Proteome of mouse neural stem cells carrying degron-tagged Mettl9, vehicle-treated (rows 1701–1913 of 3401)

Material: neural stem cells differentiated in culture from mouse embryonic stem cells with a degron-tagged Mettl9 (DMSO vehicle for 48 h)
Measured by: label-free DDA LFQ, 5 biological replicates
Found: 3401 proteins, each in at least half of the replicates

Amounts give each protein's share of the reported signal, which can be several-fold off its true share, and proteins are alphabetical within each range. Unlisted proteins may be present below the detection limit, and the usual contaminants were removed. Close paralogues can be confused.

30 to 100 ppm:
gene	accession	protein_name
Aamp	J3QN89	Angio-associated migratory cell protein
Acaa1a/Acaa1b	Q921H8	3-ketoacyl-CoA thiolase A, peroxisomal
Add1	Q9QYC0	Alpha-adducin
Agfg1	Q8K2K6	Arf-GAP domain and FG repeat-containing protein 1
Ahsa2	Q8N9S3	Activator of 90 kDa heat shock protein ATPase homolog 2
Amot	Q8VHG2	Angiomotin
Anapc1	P53995	Anaphase-promoting complex subunit 1
Anapc5	Q8BTZ4	Anaphase-promoting complex subunit 5
Ap3d1	O54774	AP-3 complex subunit delta-1
Apeh	Q8R146	Acylamino-acid-releasing enzyme
Arhgef2	Q60875	Rho guanine nucleotide exchange factor 2
Arih1	Q9Z1K5	E3 ubiquitin-protein ligase ARIH1
Arpc5l	Q9D898	Actin-related protein 2/3 complex subunit 5-like protein
Aspscr1	Q8VBT9	Tether containing UBX domain for GLUT4
Atp2b1	G5E829	Plasma membrane calcium-transporting ATPase 1
Atp5mg	Q9CPQ8	ATP synthase F(0) complex subunit g, mitochondrial
Atp6v1d	P57746	V-type proton ATPase subunit D
Atrx	Q61687	Transcriptional regulator ATRX
Bms1	Q6PGF5	BMS1 homolog, ribosome assembly protein (Yeast)
Brox	Q8K2Q7	BRO1 domain-containing protein BROX
Bysl	O54825	Bystin
Ccdc12	Q8R344	Coiled-coil domain-containing protein 12
Ccdc6	D3YZP9	Coiled-coil domain-containing protein 6
Ccdc86	Q9JJ89	Coiled-coil domain-containing protein 86
Ccnk	O88874	Cyclin-K
Cdk9	Q99J95	Cyclin-dependent kinase 9
Cdkn1c	P49919	Cyclin-dependent kinase inhibitor 1C
Cds2	Q99L43	Phosphatidate cytidylyltransferase 2
Cfl2	P45591	Cofilin-2
Chtf18	Q8BIW9	Chromosome transmission fidelity protein 18 homolog
Chtop	Q9CY57	Chromatin target of PRMT1 protein
Cirbp	P60824	Cold-inducible RNA-binding protein
Cisd1	Q91WS0	CDGSH iron-sulfur domain-containing protein 1
Clptm1	Q8VBZ3	Putative lipid scramblase CLPTM1
Cnot9	Q9JKY0	CCR4-NOT transcription complex subunit 9
Cntfr	O88507	Ciliary neurotrophic factor receptor subunit alpha
Coa3	Q9D2R6	Cytochrome c oxidase assembly factor 3 homolog, mitochondrial
Cox7a2l	Q61387	Cytochrome c oxidase subunit 7A2-like, mitochondrial
Cpne3	Q8BT60	Copine-3
Crip2	Q9DCT8	Cysteine-rich protein 2
Ctnna2	Q61301	Catenin alpha-2
Ctr9	Q62018	RNA polymerase-associated protein CTR9 homolog
Cul2	Q9D4H8	Cullin-2
Cul5	Q9D5V5	Cullin-5
Cwc22	Q8C5N3	Pre-mRNA-splicing factor CWC22 homolog
Cxadr	P97792	Coxsackievirus and adenovirus receptor homolog
Cyfip1	Q7TMB8	Cytoplasmic FMR1-interacting protein 1
Cyrib	Q921M7	CYFIP-related Rac1 interactor B
Dad1	P61804	Dolichyl-diphosphooligosaccharide--protein glycosyltransferase subunit DAD1
Dcaf7	P61963	DDB1- and CUL4-associated factor 7
Dcx	O88809	Neuronal migration protein doublecortin
Ddx47	Q9CWX9	Probable ATP-dependent RNA helicase DDX47
Dhx30	Q99PU8	ATP-dependent RNA helicase DHX30
Dlst	Q9D2G2	Dihydrolipoyllysine-residue succinyltransferase component of 2-oxoglutarate dehydrogenase complex, mitochondrial
Dock7	Q8R1A4	Dedicator of cytokinesis protein 7
Ehd1	Q9WVK4	EH domain-containing protein 1
Eif2b1	Q99LC8	Translation initiation factor eIF2B subunit alpha
Eif2b2	Q99LD9	Translation initiation factor eIF2B subunit beta
Elavl3	Q60900	ELAV-like protein 3
Erlin2	Q8BFZ9	Erlin-2
Exosc3	Q7TQK4	Exosome complex component RRP40
Exosc6	Q8BTW3	Exosome complex component MTR3
Fads1	Q920L1	Acyl-CoA (8-3)-desaturase
Faf1	P54731	FAS-associated factor 1
Fermt2	Q8CIB5	Fermitin family homolog 2
Fkbp5	Q64378	Peptidyl-prolyl cis-trans isomerase FKBP5
Fkbp9	Q9Z247	Peptidyl-prolyl cis-trans isomerase FKBP9
Fnta	Q61239	Protein farnesyltransferase/geranylgeranyltransferase type-1 subunit alpha
Fyn/Yes1/Lyn/…	P39688	Tyrosine-protein kinase Fyn
Gan	Q8CA72	Gigaxonin
Gap43	P06837	Neuromodulin
Gbf1	Q6DFZ1	Golgi-specific brefeldin A-resistance guanine nucleotide exchange factor 1
Gja1	P23242	Gap junction alpha-1 protein
Gnl2	Q99LH1	Nucleolar GTP-binding protein 2
Gpx1	P11352	Glutathione peroxidase 1
Gsto1	O09131	Glutathione S-transferase omega-1
Gtf2e1	Q9D0D5	General transcription factor IIE subunit 1
Hdgfl3	Q9JMG7	Hepatoma-derived growth factor-related protein 3
Heatr1	G3X9B1	HEAT repeat-containing protein 1
Hnrnph2	P70333	Heterogeneous nuclear ribonucleoprotein H2
Hpf1	Q8CFE2	Histone PARylation factor 1
Igbp1	Q61249	Immunoglobulin-binding protein 1
Ints7	Q7TQK1	Integrator complex subunit 7
Kif1a	P33173	Kinesin-like protein KIF1A
Kif4	P33174	Chromosome-associated kinesin KIF4
Luzp1	Q8R4U7	Leucine zipper protein 1
Lzic	Q8K3C3	Protein LZIC
Mad1l1	Q9WTX8	Mitotic spindle assembly checkpoint protein MAD1
Map1s	Q8C052	Microtubule-associated protein 1S
Map2k2	Q63932	Dual specificity mitogen-activated protein kinase kinase 2
Mapt	P10637	Microtubule-associated protein tau
Marchf5	Q3KNM2	E3 ubiquitin-protein ligase MARCHF5
Me2	Q99KE1	NAD-dependent malic enzyme, mitochondrial
Mrps25	Q9D125	Small ribosomal subunit protein mS25
Mrps31	Q61733	Small ribosomal subunit protein mS31
Mrto4	Q9D0I8	mRNA turnover protein 4 homolog
Mtx1	P47802	Metaxin-1
Mtx2	O88441	Metaxin-2
Mvk	Q9R008	Mevalonate kinase
Myo1b	P46735	Unconventional myosin-Ib
Nat10	Q8K224	RNA cytidine acetyltransferase
Nav1	Q8CH77	Neuron navigator 1
Ncaph	Q8C156	Condensin complex subunit 2
Ncbp1	Q3UYV9	Nuclear cap-binding protein subunit 1
Ndufa2	Q9CQ75	NADH dehydrogenase [ubiquinone] 1 alpha subcomplex subunit 2
Ndufb4	Q9CQC7	NADH dehydrogenase [ubiquinone] 1 beta subcomplex subunit 4
Nedd8	P29595	Ubiquitin-like protein NEDD8
Nifk	Q91VE6	MKI67 FHA domain-interacting nucleolar phosphoprotein
Nob1	Q8BW10	RNA-binding protein NOB1
Nosip	Q9D6T0	Nitric oxide synthase-interacting protein
Nqo1	Q64669	NAD(P)H dehydrogenase [quinone] 1
Nsa2	Q9CR47	Ribosome biogenesis protein NSA2 homolog
Nt5c3b	Q3UFY7	7-methylguanosine phosphate-specific 5'-nucleotidase
Nup214	Q80U93	Nuclear pore complex protein Nup214
Nup37	Q9CWU9	Nucleoporin Nup37
P4ha1	Q60715	Prolyl 4-hydroxylase subunit alpha-1
Paf1	Q8K2T8	RNA polymerase II-associated factor 1 homolog
Pam16	Q9CQV1	Mitochondrial import inner membrane translocase subunit TIM16
Pcyt2	Q922E4	Ethanolamine-phosphate cytidylyltransferase
Pdcd10	Q8VE70	Programmed cell death protein 10
Pdcd6	P12815	Programmed cell death protein 6
Pex13	Q9D0K1	Peroxisomal membrane protein PEX13
Pex19	Q8VCI5	Peroxisomal biogenesis factor 19
Pgam5	Q8BX10	Serine/threonine-protein phosphatase PGAM5, mitochondrial
Pgm2l1	Q8CAA7	Glucose 1,6-bisphosphate synthase
Phax	Q9JJT9	Phosphorylated adapter RNA export protein
Phf6	Q9D4J7	PHD finger protein 6
Pir	Q9D711	Pirin
Pmm2	Q9Z2M7	Phosphomannomutase 2
Pola1	P33609	DNA polymerase alpha catalytic subunit
Pola2	P33611	DNA polymerase alpha subunit B
Pold1	P52431	DNA polymerase delta catalytic subunit
Pold2	O35654	DNA polymerase delta subunit 2
Pold3	Q9EQ28	DNA polymerase delta subunit 3
Polr1c	P52432	DNA-directed RNA polymerases I and III subunit RPAC1
Polr2c	P97760	DNA-directed RNA polymerase II subunit RPB3
Polr2l	P62876	DNA-directed RNA polymerases I, II, and III subunit RPABC5
Pop1	Q9D4G5	Processing of precursor 1, ribonuclease P/MRP family, (S. cerevisiae)
Por	P37040	NADPH--cytochrome P450 reductase
Pou2f1	P25425	POU domain, class 2, transcription factor 1
Ppan	Q91YU8	Suppressor of SWI4 1 homolog
Ppp1r12a	Q9DBR7	Protein phosphatase 1 regulatory subunit 12A
Prpf38a	Q4FK66	Pre-mRNA-splicing factor 38A
Prrc2a	Q7TSC1	Protein PRRC2A
Prtg	Q2EY15	Protogenin
Prune1	Q8BIW1	Exopolyphosphatase PRUNE1
Psap	Q61207	Prosaposin
Psme3ip1	Q91WE2	PSME3-interacting protein
Psme4	Q5SSW2	Proteasome activator complex subunit 4
Pum3	Q8BKS9	Pumilio homolog 3
Pycr2	Q922Q4	Pyrroline-5-carboxylate reductase 2
Rad21	Q61550	Double-strand-break repair protein rad21 homolog
Rai14	Q9EP71	Ankycorbin
Rbbp5	Q8BX09	Retinoblastoma-binding protein 5
Rbm28	Q8CGC6	RNA-binding protein 28
Rbm4	Q8C7Q4	RNA-binding protein 4
Rbx1	P62878	E3 ubiquitin-protein ligase RBX1
Rif1	Q6PR54	Telomere-associated protein RIF1
Rprd1a	Q8VDS4	Regulation of nuclear pre-mRNA domain-containing protein 1A
Rrp7a	Q9D1C9	Ribosomal RNA-processing protein 7 homolog A
Rsu1	Q01730	Ras suppressor protein 1
Rwdd1	Q9CQK7	RWD domain-containing protein 1
Sacm1l	Q9EP69	Phosphatidylinositol-3-phosphatase SAC1
Scaf4	Q7TSH6	SR-related and CTD-associated factor 4
Scamp2	Q9ERN0	Secretory carrier-associated membrane protein 2
Scamp3	O35609	Secretory carrier-associated membrane protein 3
Scarb2	O35114	Lysosome membrane protein 2
Scrib	Q80U72	Protein scribble homolog
Sdad1	Q80UZ2	Protein SDA1 homolog
Sdf2l1	Q9ESP1	Stromal cell-derived factor 2-like protein 1
Sec11a	Q9R0P6	Signal peptidase complex catalytic subunit SEC11A
Sec13	Q9D1M0	Protein SEC13 homolog
Sec24c	G3X972	SEC24 homolog C, COPII coat complex component
Sec63	Q8VHE0	Translocation protein SEC63 homolog
Seh1l	Q8R2U0	Nucleoporin SEH1
Sephs1	Q8BH69	Selenide, water dikinase 1
Sh3gl1	Q62419	Endophilin-A2
Slc25a11	Q9CR62	Mitochondrial 2-oxoglutarate/malate carrier protein
Slc38a2	Q8CFE6	Sodium-coupled neutral amino acid symporter 2
Slu7	Q8BHJ9	Pre-mRNA-splicing factor SLU7
Smarcc2	Q6PDG5	SWI/SNF complex subunit SMARCC2
Smg6	P61406	Telomerase-binding protein EST1A
Snx3	O70492	Sorting nexin-3
Snx5	Q9D8U8	Sorting nexin-5
Sox9/Sox8/Sox10	Q04887	Transcription factor SOX-9
Srp9	P49962	Signal recognition particle 9 kDa protein
Ssbp3/Ssbp2	Q9D032	Single-stranded DNA-binding protein 3
Ssu72	Q9CY97	RNA polymerase II subunit A C-terminal domain phosphatase SSU72
Stk24	Q99KH8	Serine/threonine-protein kinase 24
Tagln2	Q9WVA4	Transgelin-2
Tagln3	Q9R1Q8	Transgelin-3
Tbcd	Q8BYA0	Tubulin-specific chaperone D
Tbl1x	Q9QXE7	F-box-like/WD repeat-containing protein TBL1X
Thoc3	Q8VE80	THO complex subunit 3
Thoc6	Q5U4D9	THO complex subunit 6 homolog
Timeless	Q9R1X4	Protein timeless homolog
Timm8b	P62077	Mitochondrial import inner membrane translocase subunit Tim8 B
Tln1	P26039	Talin-1
Tmed4	Q8R1V4	Transmembrane emp24 domain-containing protein 4
Tmem43	Q9DBS1	Transmembrane protein 43
Tmem9/Tmem9b	Q9CR23	Proton-transporting V-type ATPase complex assembly regulator TMEM9
Trmt2a	Q8BNV1	tRNA (uracil-5-)-methyltransferase homolog A
Uba6	Q8C7R4	Ubiquitin-like modifier-activating enzyme 6
Ube3c	Q80U95	Ubiquitin-protein ligase E3C
Ugp2	Q91ZJ5	UTP--glucose-1-phosphate uridylyltransferase
Utp14a	Q640M1	U3 small nucleolar RNA-associated protein 14 homolog A
Vmp1	Q99KU0	Vacuole membrane protein 1
Vps4b	P46467	Vacuolar protein sorting-associated protein 4B
Xrcc5	P27641	X-ray repair cross-complementing protein 5
Yap1	P46938	Transcriptional coactivator YAP1
Zc3h14	Q8BJ05	Zinc finger CCCH domain-containing protein 14
Zmym4	A2A791	Zinc finger MYM-type protein 4
Znf326	O88291	DBIRD complex subunit ZNF326